# Bos taurus RAVER1 (RAVER1 protein) [A4FUZ2]

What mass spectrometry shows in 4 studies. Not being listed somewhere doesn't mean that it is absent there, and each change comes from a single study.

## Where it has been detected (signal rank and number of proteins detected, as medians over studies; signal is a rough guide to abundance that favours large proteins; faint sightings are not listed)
anterior pituitary: #1400 of 3800 (1 study)
submandibular gland: #1800 of 3100 (1 study)
testis: #2400 of 4400 (1 study)
arcuate nucleus: #3000 of 4300 (1 study)